Title: Pseudomonas aeruginosa nuh Nonspecific ribonucleoside hydrolase [Q9I6Y9]

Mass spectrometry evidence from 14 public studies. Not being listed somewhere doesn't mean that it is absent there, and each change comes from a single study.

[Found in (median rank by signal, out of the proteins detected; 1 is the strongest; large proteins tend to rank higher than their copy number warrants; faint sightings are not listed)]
pellicle biofilm; #56 of 1800 (1 study)
cultured cells; #660 of 2800 (12 studies, middle half 480 to 920)
cultured cells (Pseudomonas aeruginosa with Pseudomonas phage phiKZ); #1500 of 3000 (2 studies, 1000 to 1900)
cultured cells (Pseudomonas aeruginosa with Pseudomonas phage WCHPA-P1); #1600 of 3400 (1 study)
intracellular in epithelial cells (Pseudomonas aeruginosa with Homo sapiens); #1800 of 4200 (1 study)

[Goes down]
Pseudomonas aeruginosa clinical isolate LESB58 grown in cation-adjusted Mueller-Hinton broth | carbenicillin (4 h) vs untreated 4 h control | 2-fold (n=4)
Pseudomonas aeruginosa clinical isolate LESB58 grown in cation-adjusted Mueller-Hinton broth | piperacillin (4 h) vs untreated 4 h control | 1.7-fold (n=4)
Pseudomonas aeruginosa UCBPP-PA14 cells in MOPS minimal medium | nutrient-replete growth vs 48 h nitrogen starvation | 3.1-fold (n=4)